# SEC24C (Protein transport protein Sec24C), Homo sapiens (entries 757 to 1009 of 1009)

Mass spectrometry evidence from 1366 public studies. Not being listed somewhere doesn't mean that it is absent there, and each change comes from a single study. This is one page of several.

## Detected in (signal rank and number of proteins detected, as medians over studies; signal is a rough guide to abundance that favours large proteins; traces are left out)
brown adipocytes | rank 1700 of 3100 (1 study)
brainstem | rank 1900 of 4000 (1 study)
HK-2 cells | rank 2100 of 4600 (2 studies, 1300 to 2800)
rectal cancer | rank 1900 of 4000 (1 study)
aortic valve | rank 1900 of 3800 (1 study)
lymph node | rank 1400 of 2000 (1 study)
teratoma | rank 1800 of 3400 (1 study)
HSMM-C3 cells | rank 2000 of 4100 (1 study)
WM-266-4 cells | rank 1500 of 2500 (1 study)
BeWo b30 cells | rank 2000 of 4000 (1 study)
SK-MEL-239 cells | rank 2100 of 4700 (1 study)
right ventricle myocardium | rank 1600 of 2600 (1 study)
H1688 cells | rank 1500 of 2200 (1 study)
right atrial appendage | rank 2000 of 3900 (1 study)
NBL-S cells | rank 2000 of 3900 (1 study)
stem cell-derived islets | rank 2200 of 4700 (1 study)
thrombus | rank 1600 of 2300 (1 study)
umbilical cord blood | rank 1500 of 2200 (1 study)
left ventricle myocardium | rank 1700 of 2700 (2 studies, 1600 to 1900)
OV231 cells | rank 2800 of 7200 (1 study)
parietal cortex | rank 2000 of 3700 (1 study)
myocardium | rank 1800 of 2800 (1 study)
CA1 region of hippocampus | rank 2500 of 5300 (1 study)
Huh7 xenograft tumor (Homo sapiens with Mus musculus) | rank 2300 of 4400 (1 study)
melanoma tumor | rank 1800 of 2700 (1 study)
CuFi-5 cells | rank 2100 of 3700 (1 study)
skeletal muscle fibers | rank 1900 of 3200 (1 study)
anterior lens capsule | rank 2600 of 5500 (1 study)
interventricular septum | rank 2600 of 5400 (1 study)
dorsolateral prefrontal cortex | rank 1900 of 2800 (1 study)
high-grade glioma | rank 2400 of 4600 (1 study)
diffuse intrinsic pontine glioma cells | rank 1800 of 2600 (1 study)
frontal cortex | rank 2200 of 3700 (3 studies, 1900 to 2200)
medulla oblongata | rank 1900 of 2900 (1 study)
soleus muscle | rank 2100 of 3600 (1 study)
hippocampus | rank 2400 of 4200 (3 studies, 1500 to 2800)
IMR-32 cells | rank 2100 of 3200 (1 study)
MD55A3 cells | rank 3300 of 7700 (1 study)
mitral valve | rank 2100 of 3000 (1 study)
bronchoalveolar lavage fluid | rank 2600 of 4600 (1 study)
OE19 cells | rank 2200 of 3200 (1 study)
subcutaneous adipose tissue | rank 2700 of 4800 (2 studies, 2600 to 2900)
OMM2.5 cells | rank 2300 of 3400 (1 study)
sperm | rank 2900 of 5000 (4 studies, 2200 to 3600)
telencephalic organoids | rank 3200 of 5900 (1 study)
blastocyst | rank 3300 of 5800 (1 study)
occipital artery | rank 2900 of 4200 (1 study)

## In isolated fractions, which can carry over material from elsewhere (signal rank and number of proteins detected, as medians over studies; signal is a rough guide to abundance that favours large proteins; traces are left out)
fibroblasts, organelles (Homo sapiens with Murine respirovirus) | rank 240 of 6700 (1 study)
fibroblasts, organelles | rank 250 of 6700 (1 study)
PC-3 cells, membranes | rank 220 of 4600 (1 study)
SK-BR-3 cells, membranes | rank 220 of 2500 (1 study)
rhabdomyosarcoma cells, membranes | rank 350 of 4500 (1 study)
HepG2 cells, mitochondria | rank 240 of 1700 (1 study)
PC-3 cells, extracellular vesicles | rank 320 of 2300 (2 studies, 220 to 430)
pancreatic cancer cell lines, cell surface | rank 400 of 3600 (1 study)
A549 cells, early endosomes (Homo sapiens with Influenza A virus) | rank 610 of 7400 (1 study)
retinal pigment epithelium, mitochondria-enriched fraction | rank 460 of 4100 (1 study)
IMR-90 cells, insoluble fraction | rank 620 of 7300 (1 study)
fetal cortex cerebroids, insoluble extracellular matrix fraction | rank 390 of 2500 (1 study)
Huh7 cells, cytoplasm | rank 620 of 5700 (1 study)
K562 cells, NP-40-soluble fraction | rank 610 of 5400 (1 study)
LNCaP cells, extracellular vesicles | rank 530 of 3800 (1 study)
HBEC34-KT cells, culture medium | rank 640 of 5000 (1 study)
MM.1S cells, cell surface | rank 490 of 2900 (1 study)
HEK293 cells, exported nanoparticle-condensate complexes | rank 470 of 2500 (1 study)
pancreatic cancer cell lines, culture medium | rank 510 of 2900 (2 studies, 300 to 720)
U2OS cells, mitochondria | rank 440 of 2100 (1 study)
MDA-MB-231 cells, sheddome supernatant | rank 430 of 2100 (1 study)
HEK293T cells, FUS droplets | rank 470 of 2400 (1 study)
brain microvascular endothelial cells, extracellular vesicles | rank 520 of 2900 (1 study)
liver, microsomes | rank 600 of 3800 (1 study)
MDA-MB-231 cells, culture medium | rank 520 of 2800 (2 studies, 410 to 640)
iPSC-derived cardiac fibroblast matrix, decellularized extracellular matrix | rank 750 of 5700 (1 study)
MCF-7 cells, extracellular vesicles | rank 470 of 2300 (2 studies, 440 to 500)
plasma cells, cell surface | rank 590 of 3500 (1 study)
RPE1 cells, DNA-protein cross-links | rank 490 of 2200 (1 study)
HCT116 cells, cytoplasm | rank 550 of 2700 (1 study)
engineered vascular tissue, ECM-enriched extract (guanidine) | rank 960 of 7800 (1 study)
lung cancer cell lines, culture medium | rank 710 of 4100 (1 study)
PNT2 cells, membranes | rank 620 of 3000 (1 study)
JEG-3 cells, extracellular vesicles (Homo sapiens with Zika virus) | rank 460 of 1600 (1 study)
cancer-associated fibroblasts, culture medium | rank 760 of 4100 (1 study)
colorectal cancer cell lines, culture medium | rank 770 of 4100 (1 study)
fibroblasts, cytosol | rank 940 of 6100 (1 study)
LS1034 cells, culture medium | rank 910 of 5700 (1 study)
engineered vascular tissue, soluble extract | rank 1100 of 8100 (1 study)
MDA-MB-468 cells, culture medium | rank 610 of 2400 (1 study)
C-33 A cells, cytoplasm | rank 590 of 2300 (1 study)
angular gyrus, sarkosyl-insoluble fraction | rank 1100 of 7500 (1 study)
Caco-2 cells, culture medium | rank 560 of 2000 (1 study)
MDA-MB-231 cells, extracellular vesicles | rank 580 of 2000 (1 study)
cerebral cortex, microvessels | rank 1000 of 6100 (1 study)
MRC-5 cells, membranes | rank 680 of 2800 (1 study)
ASC52telo cells, extracellular vesicles | rank 800 of 3700 (1 study)
fibroblasts, cytosol (Homo sapiens with Murine respirovirus) | rank 1000 of 5900 (1 study)
HNSCC cell lines, culture medium | rank 740 of 3000 (1 study)
SiHa cells, cytoplasm | rank 640 of 2200 (1 study)
foreskin fibroblasts, cytoplasm | rank 1100 of 5900 (1 study)
pancreatic cancer cell lines, nucleus | rank 740 of 2800 (1 study)
Caco-2 cells, membranes | rank 720 of 2600 (1 study)
N/TERT keratinocytes, cell surface | rank 760 of 2800 (1 study)
HUVEC, culture medium | rank 790 of 3100 (1 study)
vascular smooth muscle cells, extracellular vesicles | rank 890 of 3900 (1 study)
fibroblasts, nucleus | rank 1200 of 6600 (1 study)
fibroblasts, nucleus (Homo sapiens with Murine respirovirus) | rank 1200 of 6600 (1 study)
RPE1 cells, chromatin | rank 1000 of 4600 (1 study)
glioblastoma cells, mitochondria-associated membranes | rank 1300 of 7500 (1 study)
HEK293 cells, mitochondria | rank 1200 of 7000 (2 studies, 820 to 1700)
metastatic melanoma tissue, extracellular vesicles | rank 1200 of 6000 (1 study)
Expi293F cells, extracellular vesicles | rank 810 of 2900 (1 study)
HEK293 cells, soluble fraction | rank 1000 of 4300 (1 study)
A549 cells, late endosomes (Homo sapiens with Influenza A virus) | rank 1300 of 7200 (1 study)
HCT116 cells, nucleus | rank 1100 of 4700 (1 study)
myoblasts, membranes | rank 890 of 3000 (1 study)
kidney organoids, cellular fraction | rank 1100 of 4100 (1 study)
HEK293F cells, microsomes | rank 1000 of 3500 (1 study)
liver, low-speed pellet | rank 1000 of 3600 (1 study)
neuroblastoma xenograft, plasma membrane | rank 1100 of 4400 (1 study)
kidney organoids, extracellular matrix | rank 1000 of 3500 (1 study)
HEK293F cells, nucleus | rank 1300 of 5100 (1 study)
U2OS cells, mitochondria-enriched membranes | rank 1100 of 3900 (1 study)
HEK293F cells, cytoplasm | rank 1400 of 5700 (1 study)
naive pluripotent stem cells, chromatin | rank 1400 of 5600 (1 study)
NBL-S cells, plasma membrane | rank 1400 of 4800 (1 study)
IMR-90 cells, soluble fraction | rank 1700 of 7100 (1 study)
HEK293T cells, microsomes | rank 1700 of 6400 (1 study)

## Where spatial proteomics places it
cytosol, including cytoskeleton | HCC827 cells, U251 cells

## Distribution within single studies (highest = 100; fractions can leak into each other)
PC-3 cells 100, RERF-LC-KJ cells 77, ABC-1 cells 16
SK-BR-3 cells 100, HCC1187 cells 76, BT-549 cells 62, HCC1569 cells 61, down to HCC1954 cells 45
T47D cells 100, HCC1419 cells 79, MDA-MB-157 cells 61, BT-20 cells 60, down to SUM149PT cells 47
HCC2157 cells 100, SUM185PE cells 66, MDA-MB-231 cells 49, MDA-MB-453 cells 48, down to HCC1937 cells 34
hepatocytes 100, liver sinusoidal endothelial cells 69, hepatic stellate cells 54, Kupffer cells 38
MM1 cells 100, THP-1 cells 89, Kasumi-1 cells 85, MV4-11 cells 85, down to SET-2 cells 45
PEER cells 100, CCRF-SB cells 94, Kasumi-10 cells 79, MOLT-13 cells 73, down to KARPAS-45 cells 28
COR-L24 cells 100, TT cells 86, KYSE-270 cells 59, SU.86.86 cells 32
HUVEC 100, iPSC-derived endothelial cells 90, induced pluripotent stem cells 28
fractions of trophectoderm stem cells: nanovesicles 100, whole 74, extracellular vesicles 37
U2OS cells 100, RPE1 cells 94, HEK293T cells 50, HCT116 cells 47
BLM cells 100, MCF7 cells 89, K562 cells 88, NCI-H1975 cells 85, down to Jurkat cells 30
PANC-1 cells 100, SW1990 cells 83, Panc 10.05 cells 58, AsPC-1 cells 50, down to MIA PaCa-2 cells 41
A549 cells 100, LNCaP cells 7, HepG2 cells 6, RKO cells 5, down to U2OS cells 2
OVSAHO cells 100, CaOV3 cells 99, KURAMOCHI cells 76, SK-OV-3 cells 74, down to A2780 cells 30
fractions of neural stem cells: cytosol 100, whole 88, nucleus 47

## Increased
human A549 lung carcinoma cells (lysate) | actinomycin D + nutlin-3a vs untreated | 2.1x (n=3)
surgically resected breast tissue from patients with triple-negative breast cancer | triple-negative breast tumor vs matched adjacent non-tumor tissue | 1.7x (n=9)
human Calu-3 cells | SARS-CoV-2 infection (24 h) vs mock | 1.5x (n=3)
human cerebral organoids derived from stem cells | day 43 vs day 0 of differentiation | 1.5x (n=4)
human cerebral organoids derived from stem cells | day 70 vs day 0 of differentiation | 1.7x (n=4)
human cerebral organoids derived from stem cells | day 120 vs day 0 of differentiation | 1.8x (n=4)
human cultured cells | influenza A virus infection vs mock | 1.6x (n=3)
human neocortex-derived neuroepithelial stem cell cultures | 60 days of differentiation vs undifferentiated stem cells | 1.6x (n=3)
human HEK293T cells | MARCHF6 knockout vs non-targeting control | 1.3x (n=3)
human induced pluripotent stem cells undergoing hepatogenic differentiation | day 12 of hepatogenic differentiation vs day 0 undifferentiated | 2x (n=4)
human induced pluripotent stem cells undergoing hepatogenic differentiation | day 12 of HC3X differentiation vs day 0 undifferentiated | 2.5x (n=4)
human induced pluripotent stem cells undergoing hepatogenic differentiation | day 20 of HC3X differentiation vs day 0 undifferentiated | 2.7x (n=4)
human HL-60 clone 15 cells | sodium butyrate plus IL-5 (5 days) vs undifferentiated | 1.5x (n=4)
human hTERT RPE-1 retinal pigment epithelial cells | ionizing radiation-induced senescence vs proliferating cells | 1.6x (n=4)
induced hepatocytes differentiated from human iPSCs in culture vs human induced pluripotent stem cells | induced hepatocytes vs iPSCs, both control | 2.4x (n=5)
H9 human embryonic stem cells differentiating into induced neurons by NGN2 induction | day 8 vs day 0 of neuronal differentiation | 1.4x (n=2)
H9 human embryonic stem cells differentiating into induced neurons by NGN2 induction | day 10 vs day 0 of neuronal differentiation | 1.4x (n=2)
H9 human embryonic stem cells differentiating into induced neurons by NGN2 induction | day 12 vs day 0 of neuronal differentiation | 1.4x (n=2)
human iPSC-derived cells carrying doxycycline-inducible NGN2, cultured feeder-free | day 7 of neuronal induction vs undifferentiated iPSCs | 1.5x (n=3)
human iPSC-derived endothelial cells vs human induced pluripotent stem cells | iPSC-derived endothelial cells (day 21) vs undifferentiated iPSCs | 3x (n=3)
human induced pluripotent stem cells differentiated into keratinocytes in culture | day 17 of differentiation vs day 0 | 2.6x (n=5)
human Ff-I01 iPSCs differentiated into hepatocyte-like cells in 2D culture | day 4 of differentiation vs day 0 iPSCs | 1.4x (n=2)
human Ff-I01 iPSCs differentiated into hepatocyte-like cells in 2D culture | day 13 of differentiation vs day 0 iPSCs | 1.7x (n=3)
human Ff-I01 iPSCs differentiated into hepatocyte-like cells in 2D culture | day 17 of differentiation vs day 0 iPSCs | 1.6x (n=2)
human Ff-I01 iPSCs differentiated into hepatocyte-like cells in 2D culture | day 21 of differentiation vs day 0 iPSCs | 2.7x (n=3)
lysosomes isolated by Lyso-IP from human K562 CRISPRi cells (total lysosomal extract) | ATP6V1E1 knockdown vs non-targeting control | 1.4x (n=3)
formalin-fixed paraffin-embedded kidney transplant biopsies from patients | polyomavirus BK nephropathy vs stable graft function control | 4.9x (n=5, technical repeats)
RIPA-soluble protein fraction of human liver tissue | severe alcohol-related hepatitis vs healthy liver | 1.5x (n=11)
human LNCaP cells grown in charcoal-stripped serum medium | 10 nM R1881 vs ethanol vehicle | 1.9x (n=3)
human MCF10A cells | TGF-β1 (10 days) vs untreated | 1.4x (n=2)
human MDA-MB-231 breast cancer cells | palbociclib (7 days) vs DMSO, serum-free medium for the last 24 h | 1.4x (n=3)
serum-free culture medium of human MDA-MB-231 breast cancer cells | palbociclib (7 days) vs DMSO | 1.3x (n=3)
pancreatic cells differentiated in vitro from human embryonic stem cell line HUES8 | day 59 duct-like organoids vs day 13 pancreatic progenitors | 1.6x (n=3)
human PC3 prostate cancer cells vs human RWPE-1 benign prostate epithelial cells | PC3 prostate cancer cells vs benign RWPE-1 cells, both in MEM | 4x (n=3)
human RPE1 cells arrested in G1 with palbociclib | palbociclib alone (enlarged) vs palbociclib plus Torin1 for 6 days | 1.4x (n=3)
full-thickness skin biopsies from leg wounds of healthy older adults | 2 days after wounding vs 1 day after wounding | 1.5x (n=14)
full-thickness skin biopsies from leg wounds of healthy older adults | 7 days after wounding vs 1 day after wounding | 1.4x (n=14)
human SW620 colorectal adenocarcinoma cells vs human SW480 colorectal adenocarcinoma cells | SW620 vs SW480 cells | 1.5x (n=3)
human SW620 colorectal adenocarcinoma cells | Pladienolide B (1.5 nM, 48 h) vs untreated | 1.3x (n=3)
urothelial bladder cancer tissue from patients | stage T1 grade 2-3 vs stage Ta grade 1 tumours | 6.2x (n=6)
urothelial bladder cancer tissue from patients | stage T2-T3 grade 3 vs stage Ta grade 1 tumours | 5.5x (n=6)
human WERI-RB1 retinoblastoma cells | etoposide-resistant WERI-ETOR vs parental WERI-RB1 | 1.8x (n=5)

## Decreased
human 22Rv1 prostate cancer cells expressing CRISPRi | PTGES3 CRISPRi knockdown vs control sgRNA | 1.6x (n=3)
human A1847 ovarian cancer cells | thalidomide-degrader-resistant vs parental | 1.5x (n=4)
extracellular vesicles isolated from human amniotic fluid | term vs second trimester gestation | 1.6x (n=6)
primary human brain astrocytes cultured from healthy cortical tissue | HIV-1 and SARS-CoV-2 co-infection vs mock | 1.4x (n=3)
conditioned medium of human DiFi colorectal cancer cells | 3D bioreactor vs 2D plate culture, supermeres | 3.7x (n=3)
hepatic progenitor cells (day 9 of differentiation) derived from human embryonic stem cells | HNF4A SUMO consensus motif mutant (K365R, D367A) vs wild type, at day 9 | 1.6x (n=4)
human HMC3 microglial cells | narciclasine (24 h) vs DMSO | 1.6x (n=3)
human induced pluripotent stem cells 201B7 vs human dermal fibroblasts HDF1388 in culture | iPSC 201B7 vs parental dermal fibroblasts | 1.6x (n=3)
human SH-SY5Y neuroblastoma cells infected with Trypanosoma cruzi | ST8Sia2 siRNA silencing vs transfection reagent alone, both infected with T. cruzi | 1.6x (n=3)

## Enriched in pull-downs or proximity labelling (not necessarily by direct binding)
streptavidin pull-downs from human 16HBE bronchial epithelial cells | CAR-BirA BioID vs control construct | 8x (n=4)
glutathione-Sepharose pull-downs from human 293T cell lysate | GST-Spike tail (1237-1273) pull-down vs GST alone | 120x (n=3)
glutathione-Sepharose pull-downs from human 293T cell lysate | GST-Spike distal tail (1255-1273) pull-down vs GST alone | 40x (n=3)
streptavidin pull-downs of biotinylated proteins from human cells expressing APEX constructs | APEX-KCNK3 pull-down vs YFP or empty-vector control | quantified only in APEX-KCNK3 (n=3)
streptavidin pull-downs of biotinylated proteins from fixed human cultured cells | 45S rRNA FISH+ labeling vs control | 2.5x (n=3)
streptavidin pull-downs from human cultured cells expressing BirA*-Flag fusions | PHB2-BirA*-Flag pull-down vs BirA*-Flag alone | 3.6x (n=3)
immunoprecipitates from human EFE184 endometrial cancer cells | anti-p110alpha pull-down vs IgG control | quantified only in p110alpha IP (n=3)
BioID proximity-labeling pull-downs from human Flp-In T-REx 293 cells | BirA-ADAR1 p110 vs BirA-GFP, both poly(I:C) treated | quantified only in p110 poly(I:C) (n=3)
streptavidin pull-downs of probe-labelled HEK293 cell lysate | alkyne probe ABP816 pull-down vs DMSO | quantified only in Probe ABP816 (n=3)
GlcNAz click-chemistry pull-downs from human HEK293T cells | GlcNAz labeling vs no GlcNAz | 9.3x (n=3)
human 293T cells expressing APEX2 alone or APEX2-tagged ER exit site components | APEX2-SEC12 vs APEX2 alone, in parental cells | 19x (n=4)
human 293T cells expressing APEX2 alone or APEX2-tagged ER exit site components | APEX2-SEC13 vs APEX2 alone, in parental cells | 23x (n=4)
human 293T cells expressing APEX2 alone or APEX2-tagged ER exit site components | APEX2-SEC23B vs APEX2 alone, in parental cells | 48x (n=4)
human 293T cells expressing APEX2 alone or APEX2-tagged ER exit site components | APEX2-SEC24A vs APEX2 alone, in parental cells | 36x (n=4); this study has 8 more such comparisons
anti-HA pull-downs from human HEK293T cells | HA-NS1 (F103/M106, G184) pull-down vs untransfected control | 27x (n=4)
anti-HA pull-downs from human HEK293T cells | full-length HA-NS1 (PR8, S103/I106, G184) pull-down vs untransfected control | 4.4x (n=4)
anti-HA pull-downs from human HEK293T cells | full-length HA-NS1 (F103/M106, G184) pull-down vs untransfected control | 3.3x (n=4)
streptavidin pull-downs of biotinylated proteins from human HEK-293T cells transduced with lentiviral constructs | TurboID::SQSTM1 pull-down vs TurboID alone | 2.1x (n=4)
neutravidin pull-downs of biotinylated proteins from human Flp-In T-REx HEK293T cells with inducible NS4B-APEX2 | NS4B-APEX2 induced with doxycycline vs mock | 2.7x (n=3)
Strep-Tactin pull-downs from human HEK293T cells | AKAP2 pull-down vs empty vector pull-down | quantified only in AKAP2 bait (n=3)
streptavidin pull-downs of biotinylated proteins from human HEK293 T-REx cells expressing miniTurboID-V5 | PRICKLE3 miniTurboID vs miniTurboID alone | 3.7x (n=5)
streptavidin pull-downs with biotinylated monobodies from human K562 cell lysate | AS25 monobody pull-down vs HA4 Y87A control monobody pull-down | 6.8x (n=3)
RIME pull-downs from human MCF-7 cells | TRIM24 pull-down vs IgG | 2.2x (n=4)
streptavidin pull-downs of newly synthesized extracellular matrix proteins from human NCI-H358 lung carcinoma cells grown in decellularized rat lung scaffolds | Ac4GalNAz-labelled pull-down vs vehicle (DMSO) pull-down | 4.7x (n=3)
streptavidin pull-downs of newly synthesized extracellular matrix proteins from human NCI-H358 lung carcinoma cell tumoroids | Ac4GalNAz-labelled pull-down vs vehicle (DMSO) pull-down | 4x (n=4)
streptavidin pull-downs of BioID fusions from human NCI-H660 cells | FOXA2-BioID vs GFP-BioID | 2.5x (n=3)
StcE E447D mucin pull-downs from human OVCAR-3 ovarian cancer cell lysate vs human OVCAR-3 ovarian cancer cell lysate | StcE E447D pull-down vs unenriched lysate | 12x (n=3)

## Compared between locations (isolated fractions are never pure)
Homo sapiens A549 cells | late vs early endosomes, infected without amphotericin B | 2.5x lower (n=3)
extracellular vesicles isolated by density gradient from postmortem brain tissue of individuals with Alzheimer's disease | density fraction 4 (endo-lysosomal-enriched EVs) vs fraction 1 (plasma membrane-enriched EVs) | 1.5x higher (n=8)
archival FFPE triple-negative breast cancer tissue, laser-microdissected cellular neighborhoods | immune-enriched vs tumor-enriched cellular neighborhood | 1.5x lower (n=4)
Homo sapiens CD4+ T cells | nucleus vs cytosol, resting cells | 3.9x lower (n=3)
Homo sapiens CD4+ T cells | membrane/organelle fraction vs cytosol, resting cells | 2.7x lower (n=3)
Homo sapiens cultured cells | nucleus vs cytoplasm in mock-infected cells | 4.8x lower (n=4)
conditioned medium of human DiFi colorectal cancer cells | exomeres vs extracellular vesicle pellet, 2D culture | 3.8x higher (n=3)
conditioned medium of human DiFi colorectal cancer cells | supermeres vs extracellular vesicle pellet, 2D culture | 2.2x higher (n=3)
conditioned medium of human DiFi colorectal cancer cells | supermeres vs extracellular vesicle pellet, 3D culture | 3.6x lower (n=3)
laser-capture microdissected formalin-fixed lung tissue from humans | epithelium overlying fibroblastic foci vs IPF alveoli | 1.6x higher (n=11)
Homo sapiens | fibroblasts vs embryonic stem cells | 1.6x higher (n=3)
Homo sapiens | fibroblasts vs iPSCs | 1.7x higher (n=3)
Homo sapiens | foreskin fibroblasts vs H9 embryonic stem cells | 1.4x higher (n=3)
Homo sapiens | foreskin fibroblasts vs HS980 embryonic stem cells | 1.3x higher (n=3)
Homo sapiens foreskin fibroblasts | nuclear vs cytoplasmic fraction, mock-infected | 8x lower (n=3)
Homo sapiens | HCT116 vs HCT15 cells, both with BSA vehicle | 1.8x lower (n=6)
Homo sapiens | hepatic stellate cells vs hepatocytes | 1.8x lower (n=3)
Homo sapiens | Huh-7 Lunet hepatoma cells vs HEK293 cells | 2.3x higher (n=4)
Homo sapiens | HUVECs vs iPSCs | 2.9x higher (n=3)
extracellular vesicles from human MDA-MB-231 breast cancer cells | MoVes vs small EVs | 1.9x lower (n=3)
human neural stem cells | nucleus vs whole cell input | 1.9x lower (n=4)
human neural stem cells | nucleus vs cytosol | 2.2x lower (n=4)
Homo sapiens | stroma vs tumor epithelium | 2.2x lower (n=15)
Homo sapiens | PC3 vs 22RV1 cells, both vehicle controls in full medium | 9.6x higher (n=2)
Homo sapiens | RKO cells vs iPSCs | 1.7x higher (n=3)
Homo sapiens | SCC-25 cells vs HSC-6 cells | 3.1x higher (n=3)
human SW480 colorectal cancer cells | small extracellular vesicles vs cell lysate | 2.5x lower (n=3)
human SW480 colorectal cancer cells | large extracellular vesicles vs cell lysate | 2.3x lower (n=3)
Homo sapiens trophectoderm stem cells | extracellular vesicles vs whole cell lysate | 1.8x lower (n=6)

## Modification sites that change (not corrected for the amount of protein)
S370 phosphorylation (P53992): human PANC-1 pancreatic carcinoma cells | vvDD-IL2 vaccinia virus infection vs mock | 1.9x lower (n=4)
S888 phosphorylation (P53992): human HepG2 cells | 10% serum (10 min) vs untreated | 88x higher (n=4)
S891 phosphorylation (P53992): human BL-2 Burkitt lymphoma cells | 30 min anti-IgM stimulation vs unstimulated, both with DMSO solvent | 1.3x higher (n=2)